Arrestin-C (ARR3), Homo sapiens

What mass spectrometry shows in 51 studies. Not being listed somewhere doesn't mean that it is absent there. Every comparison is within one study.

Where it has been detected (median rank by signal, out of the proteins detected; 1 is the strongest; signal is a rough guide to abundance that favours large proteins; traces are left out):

• retina [no. 240 of 4100 (2 studies, 82 to 400)]
• neural retina [no. 300 of 810 (1 study)]
• substantia nigra [no. 890 of 5200 (1 study)]
• dentate gyrus [no. 1000 of 4900 (1 study)]
• Purkinje cells [no. 1100 of 3400 (1 study)]
• colorectal cancer organoids [no. 1600 of 6400 (1 study)]
• pelvis [no. 1600 of 5400 (1 study)]
• pancreatic cancer cells [no. 2100 of 6300 (1 study)]
• frontal cortex [no. 1700 of 4100 (1 study)]
• pancreas [no. 2400 of 6200 (1 study)]
• vertebra [no. 2300 of 5700 (1 study)]
• cerebellum [no. 2000 of 3900 (1 study)]
• SW620 cells [no. 2600 of 6800 (1 study)]
• cardiac endothelial cells [no. 3000 of 8400 (1 study)]
• skull [no. 2300 of 5100 (1 study)]
• brain [no. 2900 of 6300 (1 study)]
• SW480 cells [no. 3500 of 8000 (2 studies)]
• KM12SM cells [no. 3300 of 6700 (1 study)]
• HUVEC [no. 3800 of 8500 (1 study)]
• bronchoalveolar lavage fluid [no. 2800 of 4600 (1 study)]
• MDA-MB-231 cells [no. 4200 of 9400 (1 study)]
• carotid atherosclerotic plaque [no. 2900 of 4400 (1 study)]
• kidney endothelial cells [no. 4100 of 8500 (1 study)]
• microglia [no. 3800 of 7200 (1 study)]
• MCF7 cells [no. 3900 of 7800 (1 study)]
• monocyte-derived macrophages [no. 3500 of 5700 (1 study)]
• coronary artery endothelial cells [no. 3300 of 4800 (2 studies, 3200 to 3300)]
• iPSC-derived macrophages [no. 3500 of 5300 (1 study)]
• aortic endothelial cells [no. 4500 of 8600 (1 study)]
• memory T cells [no. 3700 of 5500 (1 study)]
• naive T cells [no. 3700 of 5400 (1 study)]
• NCI-H1975 cells [no. 4500 of 7900 (1 study)]
• prostate cancer organoids [no. 4300 of 7100 (1 study)]
• K562 cells [no. 4400 of 7500 (3 studies, 2100 to 4900)]
• colorectal tumor [no. 5100 of 10000 (1 study)]
• skin organoid epidermis [no. 4400 of 7100 (1 study)]
• THP-1 cells [no. 4000 of 5900 (1 study)]
• KM12C cells [no. 4300 of 6800 (1 study)]
• cardiac organoids [no. 4300 of 6600 (1 study)]
• liver metastasis [no. 4500 of 7000 (1 study)]
• ovarian tumor [no. 5100 of 8900 (1 study)]
• brain endothelial cells [no. 5000 of 8500 (1 study)]
• PANC-1 cells [no. 5100 of 8400 (1 study)]
• blood outgrowth endothelial cells [no. 5200 of 8300 (1 study)]

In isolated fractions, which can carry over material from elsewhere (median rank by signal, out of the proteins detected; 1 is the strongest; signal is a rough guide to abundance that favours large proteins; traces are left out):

• retina, extracellular vesicles [no. 45 of 1300 (1 study)]
• retina, RIPA buffer extract [no. 600 of 4600 (1 study)]
• retina, lysis buffer extract [no. 640 of 4400 (1 study)]
• hippocampus, lysis buffer extract [no. 820 of 4300 (1 study)]

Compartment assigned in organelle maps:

• cytosol, including cytoskeleton (UniProt gives photoreceptor inner segment and cell projection) [HCC827 cells]

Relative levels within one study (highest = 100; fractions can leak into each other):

• HCC1187 cells 100, SK-BR-3 cells 66, HCC70 cells 55, HCC1569 cells 54, down to BT-549 cells 27
• SUM185PE cells 100, MDA-MB-453 cells 71, HCC2157 cells 68, MDA-MB-468 cells 54, down to BT-549 cells 16
• NALL-1 cells 100, TALL-104 cells 95, COG-LL-394h cells 74, ALL-PO cells 69, down to MOLT-16 cells 6
• pelvis 100, skull 53, vertebra 50
• MCF7 cells 100, NCI-H1975 cells 71, K562 cells 51, SK-MEL-2 cells 23
• MOLM-16 cells 100, K562 cells 68, NOMO-1 cells 45

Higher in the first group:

• 22Rv1 prostate cancer cells vs benign RWPE-1 cells, both in MEM, in human 22Rv1 prostate cancer cells vs human RWPE-1 benign prostate epithelial cells: quantified only in 22Rv1 (n=3)
• influenza A virus infection (18 h) vs mock, in human A549 cells: 2.3x (n=3)
• day 17 of differentiation vs day 0, in human induced pluripotent stem cells differentiated into keratinocytes in culture: 8.8x (n=5)
• day 4 of differentiation vs day 0 iPSCs, in human Ff-I01 iPSCs differentiated into hepatocyte-like cells in 2D culture: 29x (n=2)
• day 7 of differentiation vs day 0 iPSCs, in human Ff-I01 iPSCs differentiated into hepatocyte-like cells in 2D culture: 14x (n=3)
• day 9 of differentiation vs day 0 iPSCs, in human Ff-I01 iPSCs differentiated into hepatocyte-like cells in 2D culture: 9.5x (n=3)
• day 11 of differentiation vs day 0 iPSCs, in human Ff-I01 iPSCs differentiated into hepatocyte-like cells in 2D culture: 6x (n=3); this study has 3 more such comparisons
• LNCaP prostate cancer cells vs benign RWPE-1 cells, both in MEM, in human LNCaP prostate cancer cells vs human RWPE-1 benign prostate epithelial cells: quantified only in LNCaP (n=3)
• 10 nM R1881 vs ethanol vehicle, in human LNCaP cells grown in charcoal-stripped serum medium: 2.4x (n=3)
• day 15 of differentiation vs day 0, wild type, in human LUHMES cells differentiated towards neurons in culture: 2.8x (n=3)
• cisplatin-resistant vs cisplatin-sensitive, in human MDA-MB-231 triple-negative breast cancer cells: 2.3x (n=3)
• PC3 prostate cancer cells vs benign RWPE-1 cells, both in MEM, in human PC3 prostate cancer cells vs human RWPE-1 benign prostate epithelial cells: quantified only in PC3 (n=3)
• reconditioning with whole blood vs decellularized, in tissue-engineered human veins: 1.5x (n=15)

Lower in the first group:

• TGFB1 (10 ng/mL, 48 h) vs untreated, in human HCCLM3 hepatocellular carcinoma cells: 2x (n=3)
• passage 0 vs day 17 of differentiation, in human induced pluripotent stem cells differentiated into keratinocytes in culture: 4.8x (n=5)
• squamous cell carcinoma vs adenocarcinoma, in early-stage non-small cell lung cancer tumours: 1.6x (n=32)

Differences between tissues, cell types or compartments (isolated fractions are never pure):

• immortalized HCMEC/D3 cells vs primary HBMVEC, in Homo sapiens: 37x lower (n=3)